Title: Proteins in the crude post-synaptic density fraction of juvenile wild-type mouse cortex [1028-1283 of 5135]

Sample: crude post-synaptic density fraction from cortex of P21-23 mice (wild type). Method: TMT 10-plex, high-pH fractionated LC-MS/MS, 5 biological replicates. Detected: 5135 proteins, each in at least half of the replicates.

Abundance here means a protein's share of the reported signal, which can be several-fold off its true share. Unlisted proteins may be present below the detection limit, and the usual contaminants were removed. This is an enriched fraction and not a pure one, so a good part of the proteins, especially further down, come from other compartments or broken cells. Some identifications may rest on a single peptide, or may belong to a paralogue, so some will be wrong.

rank,gene_name,protein_id,name,share (%)
1028,Gas7,Q60780,Growth arrest-specific protein 7,0.021
1029,Cacnb3,P54285,Voltage-dependent L-type calcium channel subunit beta-3,0.021
1030,Ndufb10,Q9DCS9,NADH dehydrogenase [ubiquinone] 1 beta subcomplex subunit 10,0.021
1031,Ogt,Q8CGY8,UDP-N-acetylglucosamine--peptide N-acetylglucosaminyltransferase 110 kDa subunit,0.021
1032,Thop1,Q8C1A5,Thimet oligopeptidase,0.021
1033,Psmc6,P62334,26S proteasome regulatory subunit 10B,0.021
1034,Kras,P32883,GTPase KRas,0.021
1035,Arpc3,Q9JM76,Actin-related protein 2/3 complex subunit 3,0.021
1036,Sestd1,Q80UK0,SEC14 domain and spectrin repeat-containing protein 1,0.021
1037,Bcap31,Q61335,B-cell receptor-associated protein 31,0.021
1038,Frmd4a,Q8BIE6,FERM domain-containing protein 4A,0.021
1039,Pam16,Q9CQV1,Mitochondrial import inner membrane translocase subunit TIM16,0.021
1040,Caprin1,Q60865,Caprin-1,0.021
1041,Pdk3,Q922H2,"[Pyruvate dehydrogenase (acetyl-transferring)] kinase isozyme 3, mitochondrial",0.021
1042,Picalm,Q7M6Y3,Phosphatidylinositol-binding clathrin assembly protein,0.021
1043,Osbpl8,B9EJ86,Oxysterol-binding protein-related protein 8,0.021
1044,Sirt2,Q8VDQ8,NAD-dependent protein deacetylase sirtuin-2,0.021
1045,Matn4,O89029,Matrilin-4,0.021
1046,Sec23a,Q01405,Protein transport protein Sec23A,0.021
1047,Ptn,P63089,Pleiotrophin,0.02
1048,Epb41,P48193,Protein 4.1,0.02
1049,Csnk2b,P67871,Casein kinase II subunit beta,0.02
1050,Ca4,Q64444,Carbonic anhydrase 4,0.02
1051,Cisd3,B1AR13,"CDGSH iron-sulfur domain-containing protein 3, mitochondrial",0.02
1052,Fam120c,Q8C3F2,Constitutive coactivator of PPAR-gamma-like protein 2,0.02
1053,Tars3,Q8BLY2,"Threonine--tRNA ligase 2, cytoplasmic",0.02
1054,Prdx2,Q61171,Peroxiredoxin-2,0.02
1055,Hcfc1,Q61191,Host cell factor 1,0.02
1056,Sik3,Q6P4S6,Serine/threonine-protein kinase SIK3,0.02
1057,Eif4a1,P60843,Eukaryotic initiation factor 4A-I,0.02
1058,Rps13,P62301,Small ribosomal subunit protein uS15,0.02
1059,Camsap1,A2AHC3,Calmodulin-regulated spectrin-associated protein 1,0.02
1060,Peak1,Q69Z38,Inactive tyrosine-protein kinase PEAK1,0.02
1061,Dstn,Q9R0P5,Destrin,0.02
1062,Arfgef3,Q3UGY8,Brefeldin A-inhibited guanine nucleotide-exchange protein 3,0.02
1063,Rab3gap2,Q8BMG7,Rab3 GTPase-activating protein non-catalytic subunit,0.02
1064,Larp1,Q6ZQ58,La-related protein 1,0.02
1065,Sorcs3,Q8VI51,VPS10 domain-containing receptor SorCS3,0.02
1066,Srgap2,Q91Z67,SLIT-ROBO Rho GTPase-activating protein 2,0.02
1067,Sfxn1,Q99JR1,Sideroflexin-1,0.02
1068,Dzank1,Q8C008,Double zinc ribbon and ankyrin repeat-containing protein 1,0.02
1069,Cnrip1,Q5M8N0,CB1 cannabinoid receptor-interacting protein 1,0.02
1070,Sv2b,Q8BG39,Synaptic vesicle glycoprotein 2B,0.02
1071,Cntn2,Q61330,Contactin-2,0.02
1072,Wdr47,Q8CGF6,WD repeat-containing protein 47,0.02
1073,Plxnb2,B2RXS4,Plexin-B2,0.02
1074,Hspe1,Q64433,"10 kDa heat shock protein, mitochondrial",0.02
1075,Mpc2,Q9D023,Mitochondrial pyruvate carrier 2,0.02
1076,Kit,P05532,Mast/stem cell growth factor receptor Kit,0.02
1077,Rab2a,P53994,Ras-related protein Rab-2A,0.02
1078,Pfn2,Q9JJV2,Profilin-2,0.02
1079,Fkbp3,Q62446,Peptidyl-prolyl cis-trans isomerase FKBP3,0.02
1080,Jakmip3,Q5DTN8,Janus kinase and microtubule-interacting protein 3,0.02
1081,Tamalin,Q9JJA9,General receptor for phosphoinositides 1-associated scaffold protein,0.02
1082,Selenow,P63300,Selenoprotein W,0.02
1083,Spast,Q9QYY8,Spastin,0.02
1084,Ldhb,P16125,L-lactate dehydrogenase B chain,0.02
1085,Clta,O08585,Clathrin light chain A,0.02
1086,Akr7a2,Q8CG76,Aflatoxin B1 aldehyde reductase member 2,0.02
1087,Hadh,Q61425,"Hydroxyacyl-coenzyme A dehydrogenase, mitochondrial",0.019
1088,Pdia3,P27773,Protein disulfide-isomerase A3,0.019
1089,Cox7a2,P48771,"Cytochrome c oxidase subunit 7A2, mitochondrial",0.019
1090,Acap2,Q6ZQK5,"Arf-GAP with coiled-coil, ANK repeat and PH domain-containing protein 2",0.019
1091,Wdr48,Q8BH57,WD repeat-containing protein 48,0.019
1092,Chordc1,Q9D1P4,Cysteine and histidine-rich domain-containing protein 1,0.019
1093,Efr3a,Q8BG67,Protein EFR3 homolog A,0.019
1094,Gfm1,Q8K0D5,"Elongation factor G, mitochondrial",0.019
1095,Eif2s1,Q6ZWX6,Eukaryotic translation initiation factor 2 subunit 1,0.019
1096,Stxbp5,Q8K400,Syntaxin-binding protein 5,0.019
1097,Ociad2,Q9D8W7,OCIA domain-containing protein 2,0.019
1098,Fam171b,Q14CH0,Protein FAM171B,0.019
1099,Ephb3,P54754,Ephrin type-B receptor 3,0.019
1100,Elavl4,Q61701,ELAV-like protein 4,0.019
1101,Cul5,Q9D5V5,Cullin-5,0.019
1102,Ezr,P26040,Ezrin,0.019
1103,Mast3,Q3U214,Microtubule-associated serine/threonine-protein kinase 3,0.019
1104,Plxna2,P70207,Plexin-A2,0.019
1105,Nrn1,Q8CFV4,Neuritin,0.019
1106,Cdh2,P15116,Cadherin-2,0.019
1107,Rap1a,P62835,Ras-related protein Rap-1A,0.019
1108,Mpc1,P63030,Mitochondrial pyruvate carrier 1,0.019
1109,Atl1,Q8BH66,Atlastin-1,0.019
1110,Top1,Q04750,DNA topoisomerase 1,0.019
1111,Dhrs1,Q99L04,Dehydrogenase/reductase SDR family member 1,0.019
1112,Slc8a1,P70414,Sodium/calcium exchanger 1,0.019
1113,Actr10,Q9QZB7,Actin-related protein 10,0.019
1114,Ralgapb,Q8BQZ4,Ral GTPase-activating protein subunit beta,0.019
1115,Igsf21,Q7TNR6,Immunoglobulin superfamily member 21,0.019
1116,Eif2s3x,Q9Z0N1,"Eukaryotic translation initiation factor 2 subunit 3, X-linked",0.019
1117,Slc25a25,A2ASZ8,Mitochondrial adenyl nucleotide antiporter SLC25A25,0.019
1118,Hip1,Q8VD75,Huntingtin-interacting protein 1,0.019
1119,Dap3,Q9ER88,Small ribosomal subunit protein mS29,0.019
1120,Fry,E9Q8I9,Protein furry homolog,0.019
1121,Micu3,Q9CTY5,"Calcium uptake protein 3, mitochondrial",0.019
1122,Luzp1,Q8R4U7,Leucine zipper protein 1,0.019
1123,S100a6,P14069,Protein S100-A6,0.019
1124,Ndufa12,Q7TMF3,NADH dehydrogenase [ubiquinone] 1 alpha subcomplex subunit 12,0.019
1125,Ndufb11,O09111,"NADH dehydrogenase [ubiquinone] 1 beta subcomplex subunit 11, mitochondrial",0.019
1126,Septin4,P28661,Septin-4,0.019
1127,Nploc4,P60670,Nuclear protein localization protein 4 homolog,0.019
1128,Ophn1,Q99J31,Oligophrenin-1,0.019
1129,Psip1,Q99JF8,PC4 and SFRS1-interacting protein,0.019
1130,Rpl9,P51410,Large ribosomal subunit protein uL6,0.019
1131,Prkaa1,Q5EG47,5'-AMP-activated protein kinase catalytic subunit alpha-1,0.019
1132,Khdrbs1,Q60749,"KH domain-containing, RNA-binding, signal transduction-associated protein 1",0.018
1133,Snx27,Q3UHD6,Sorting nexin-27,0.018
1134,Mrpl12,Q9DB15,Large ribosomal subunit protein bL12m,0.018
1135,Mtcl1,Q3UHU5,Microtubule cross-linking factor 1,0.018
1136,Snca,O55042,Alpha-synuclein,0.018
1137,Tmem121b,Q99MX7,Transmembrane protein 121B,0.018
1138,Ddb1,Q3U1J4,DNA damage-binding protein 1,0.018
1139,Rps25,P62852,Small ribosomal subunit protein eS25,0.018
1140,Rpl22,P67984,Large ribosomal subunit protein eL22,0.018
1141,Itgb1,P09055,Integrin beta-1,0.018
1142,Gng2,P63213,Guanine nucleotide-binding protein G(I)/G(S)/G(O) subunit gamma-2,0.018
1143,Got2,P05202,"Aspartate aminotransferase, mitochondrial",0.018
1144,Prxl2b,Q9DB60,Prostamide/prostaglandin F synthase,0.018
1145,Btbd17,Q9DB72,BTB/POZ domain-containing protein 17,0.018
1146,Map2k4,P47809,Dual specificity mitogen-activated protein kinase kinase 4,0.018
1147,Hivep2,Q3UHF7,Transcription factor HIVEP2,0.018
1148,Fnbp1l,Q8K012,Formin-binding protein 1-like,0.018
1149,Atp5pf,P97450,"ATP synthase peripheral stalk subunit F6, mitochondrial",0.018
1150,Acadsb,Q9DBL1,"Short/branched chain specific acyl-CoA dehydrogenase, mitochondrial",0.018
1151,Abcd2,Q61285,ATP-binding cassette sub-family D member 2,0.018
1152,Gprin3,Q8BWS5,G protein-regulated inducer of neurite outgrowth 3,0.018
1153,Ppia,P17742,Peptidyl-prolyl cis-trans isomerase A,0.018
1154,Btbd8,D3YUB6,BTB/POZ domain-containing protein 8,0.018
1155,Mon2,Q80TL7,Protein MON2 homolog,0.018
1156,Rai14,Q9EP71,Ankycorbin,0.018
1157,P4hb,P09103,Protein disulfide-isomerase,0.018
1158,Clip1,Q922J3,CAP-Gly domain-containing linker protein 1,0.018
1159,Pak1,O88643,Serine/threonine-protein kinase PAK 1,0.018
1160,Letmd1,Q924L1,LETM1 domain-containing protein 1,0.018
1161,Chmp1b2,Q9CQD4,Charged multivesicular body protein 1B2,0.018
1162,Trappc14,Q3UTZ3,Trafficking protein particle complex subunit 14,0.018
1163,Hdac5,Q9Z2V6,Histone deacetylase 5,0.018
1164,Ptpn11,P35235,Tyrosine-protein phosphatase non-receptor type 11,0.018
1165,Fermt2,Q8CIB5,Fermitin family homolog 2,0.018
1166,Vcpip1,Q8CDG3,Deubiquitinating protein VCPIP1,0.018
1167,Tmem11,Q8BK08,"Transmembrane protein 11, mitochondrial",0.018
1168,Cul4b,A2A432,Cullin-4B,0.018
1169,Plaa,P27612,Phospholipase A-2-activating protein,0.018
1170,Erbin,Q80TH2,Erbin,0.018
1171,Tsc2,Q61037,Tuberin,0.018
1172,Ddost,O54734,Dolichyl-diphosphooligosaccharide--protein glycosyltransferase 48 kDa subunit,0.018
1173,Ampd2,Q9DBT5,AMP deaminase 2,0.018
1174,Jup,Q02257,Junction plakoglobin,0.018
1175,Amot,Q8VHG2,Angiomotin,0.018
1176,Itgav,P43406,Integrin alpha-V,0.018
1177,Rps17,P63276,Small ribosomal subunit protein eS17,0.018
1178,Hint2,Q9D0S9,Adenosine 5'-monophosphoramidase HINT2,0.018
1179,Vps16,Q920Q4,Vacuolar protein sorting-associated protein 16 homolog,0.018
1180,Gng12,Q9DAS9,Guanine nucleotide-binding protein G(I)/G(S)/G(O) subunit gamma-12,0.018
1181,Prkar1a,Q9DBC7,cAMP-dependent protein kinase type I-alpha regulatory subunit,0.017
1182,Usp7,Q6A4J8,Ubiquitin carboxyl-terminal hydrolase 7,0.017
1183,Eif3c,Q8R1B4,Eukaryotic translation initiation factor 3 subunit C,0.017
1184,Ap1m1,P35585,AP-1 complex subunit mu-1,0.017
1185,Faah,O08914,Fatty-acid amide hydrolase 1,0.017
1186,Lasp1,Q61792,LIM and SH3 domain protein 1,0.017
1187,Esyt2,Q3TZZ7,Extended synaptotagmin-2,0.017
1188,Ahi1,Q8K3E5,Jouberin,0.017
1189,Ipo9,Q91YE6,Importin-9,0.017
1190,Gabrb2,P63137,Gamma-aminobutyric acid receptor subunit beta-2,0.017
1191,Nos1,Q9Z0J4,Nitric oxide synthase 1,0.017
1192,Septin2,P42208,Septin-2,0.017
1193,Mgll,O35678,Monoglyceride lipase,0.017
1194,Gps1,Q99LD4,COP9 signalosome complex subunit 1,0.017
1195,Pnkd,Q69ZP3,Probable thioesterase PNKD,0.017
1196,Strn4,P58404,Striatin-4,0.017
1197,Srpra,Q9DBG7,Signal recognition particle receptor subunit alpha,0.017
1198,Eml1,Q05BC3,Echinoderm microtubule-associated protein-like 1,0.017
1199,Cfl2,P45591,Cofilin-2,0.017
1200,Plekha7,Q3UIL6,Pleckstrin homology domain-containing family A member 7,0.017
1201,Eps15l1,Q60902,Epidermal growth factor receptor substrate 15-like 1,0.017
1202,Vps18,Q8R307,Vacuolar protein sorting-associated protein 18 homolog,0.017
1203,Rap1gap,A2ALS5,Rap1 GTPase-activating protein 1,0.017
1204,Ccdc127,Q3TC33,Coiled-coil domain-containing protein 127,0.017
1205,Vps13a,Q5H8C4,Intermembrane lipid transfer protein VPS13A,0.017
1206,Rgs6,Q9Z2H2,Regulator of G-protein signaling 6,0.017
1207,Vamp1,Q62442,Vesicle-associated membrane protein 1,0.017
1208,Grm1,P97772,Metabotropic glutamate receptor 1,0.017
1209,Braf,P28028,Serine/threonine-protein kinase B-raf,0.017
1210,Lgi2,Q8K4Z0,Leucine-rich repeat LGI family member 2,0.017
1211,Mdga2,P60755,MAM domain-containing glycosylphosphatidylinositol anchor protein 2,0.017
1212,Dnajc10,Q9DC23,DnaJ homolog subfamily C member 10,0.017
1213,Dab1,P97318,Disabled homolog 1,0.017
1214,Rplp2,P99027,Large ribosomal subunit protein P2,0.017
1215,Stx7,O70439,Syntaxin-7,0.017
1216,Golga3,P55937,Golgin subfamily A member 3,0.017
1217,Pgap1,Q3UUQ7,GPI inositol-deacylase,0.017
1218,Pmpca,Q9DC61,Mitochondrial-processing peptidase subunit alpha,0.017
1219,Usp46,P62069,Ubiquitin carboxyl-terminal hydrolase 46,0.017
1220,Trim3,Q9R1R2,Tripartite motif-containing protein 3,0.017
1221,Nyap1,Q6PFX7,Neuronal tyrosine-phosphorylated phosphoinositide-3-kinase adapter 1,0.017
1222,Impa1,O55023,Inositol monophosphatase 1,0.017
1223,Comtd1,Q8BIG7,Catechol O-methyltransferase domain-containing protein 1,0.017
1224,Septin8,Q8CHH9,Septin-8,0.017
1225,Kcnd2,Q9Z0V2,A-type voltage-gated potassium channel KCND2,0.017
1226,Tpp2,Q64514,Tripeptidyl-peptidase 2,0.017
1227,Necap1,Q9CR95,Adaptin ear-binding coat-associated protein 1,0.017
1228,Spire1,Q52KF3,Protein spire homolog 1,0.017
1229,Celf2,Q9Z0H4,CUGBP Elav-like family member 2,0.017
1230,Pip5k1c,O70161,Phosphatidylinositol 4-phosphate 5-kinase type-1 gamma,0.017
1231,Kif3a,P28741,Kinesin-like protein KIF3A,0.017
1232,Spg7,Q3ULF4,Mitochondrial inner membrane m-AAA protease component paraplegin,0.017
1233,Nfs1,Q9Z1J3,Cysteine desulfurase,0.017
1234,Copg2,Q9QXK3,Coatomer subunit gamma-2,0.016
1235,Uggt1,Q6P5E4,UDP-glucose:glycoprotein glucosyltransferase 1,0.016
1236,Scrib,Q80U72,Protein scribble homolog,0.016
1237,Pafah1b1,P63005,Platelet-activating factor acetylhydrolase IB subunit beta,0.016
1238,Ccp110,Q7TSH4,Centriolar coiled-coil protein of 110 kDa,0.016
1239,Rpl36,P47964,Large ribosomal subunit protein eL36,0.016
1240,Ap3m2,Q8R2R9,AP-3 complex subunit mu-2,0.016
1241,Gak,Q99KY4,Cyclin-G-associated kinase,0.016
1242,Cdk16,Q04735,Cyclin-dependent kinase 16,0.016
1243,Mpp3,O88910,MAGUK p55 subfamily member 3,0.016
1244,Pcdh19,Q80TF3,Protocadherin-19,0.016
1245,Ran,P62827,GTP-binding nuclear protein Ran,0.016
1246,Vps4a,Q8VEJ9,Vacuolar protein sorting-associated protein 4A,0.016
1247,Tsg101,Q61187,Tumor susceptibility gene 101 protein,0.016
1248,Iars1,Q8BU30,"Isoleucine--tRNA ligase, cytoplasmic",0.016
1249,Eif4g2,Q62448,Eukaryotic translation initiation factor 4 gamma 2,0.016
1250,Ass1,P16460,Argininosuccinate synthase,0.016
1251,Mapre1,Q61166,Microtubule-associated protein RP/EB family member 1,0.016
1252,Lgi3,Q8K406,Leucine-rich repeat LGI family member 3,0.016
1253,Sh3bp4,Q921I6,SH3 domain-binding protein 4,0.016
1254,Slc32a1,O35633,Vesicular inhibitory amino acid transporter,0.016
1255,Lin7a,Q8JZS0,Protein lin-7 homolog A,0.016
1256,Gdi2,Q61598,Rab GDP dissociation inhibitor beta,0.016
1257,Sec22b,O08547,Vesicle-trafficking protein SEC22b,0.016
1258,Abcb7,Q61102,"Iron-sulfur clusters transporter ABCB7, mitochondrial",0.016
1259,Lars1,Q8BMJ2,"Leucine--tRNA ligase, cytoplasmic",0.016
1260,Ndufb5,Q9CQH3,"NADH dehydrogenase [ubiquinone] 1 beta subcomplex subunit 5, mitochondrial",0.016
1261,Sars1,P26638,"Serine--tRNA ligase, cytoplasmic",0.016
1262,Gpc4,P51655,Glypican-4,0.016
1263,Psmd1,Q3TXS7,26S proteasome non-ATPase regulatory subunit 1,0.016
1264,Mapk8ip3,Q9ESN9,C-Jun-amino-terminal kinase-interacting protein 3,0.016
1265,Strip1,Q8C079,Striatin-interacting protein 1,0.016
1266,Dock1,Q8BUR4,Dedicator of cytokinesis protein 1,0.016
1267,Spta1,P08032,"Spectrin alpha chain, erythrocytic 1",0.016
1268,Nmt1,O70310,Glycylpeptide N-tetradecanoyltransferase 1,0.016
1269,Bag5,Q8CI32,BAG family molecular chaperone regulator 5,0.016
1270,Add3,Q9QYB5,Gamma-adducin,0.016
1271,Tmod1,P49813,Tropomodulin-1,0.016
1272,H1-0,P10922,Histone H1.0,0.016
1273,Tmcc2,Q80W04,Transmembrane and coiled-coil domains protein 2,0.016
1274,Spag9,Q58A65,C-Jun-amino-terminal kinase-interacting protein 4,0.016
1275,Rap1gap2,Q5SVL6,Rap1 GTPase-activating protein 2,0.016
1276,Fscn1,Q61553,Fascin,0.016
1277,Psma4,Q9R1P0,Proteasome subunit alpha type-4,0.016
1278,Agpat5,Q9D1E8,1-acyl-sn-glycerol-3-phosphate acyltransferase epsilon,0.016
1279,Maged1,Q9QYH6,Melanoma-associated antigen D1,0.016
1280,Pex5l,Q8C437,PEX5-related protein,0.016
1281,Tbl2,Q9R099,Transducin beta-like protein 2,0.016
1282,Copb2,O55029,Coatomer subunit beta',0.016
1283,Cyb5r3,Q9DCN2,NADH-cytochrome b5 reductase 3,0.016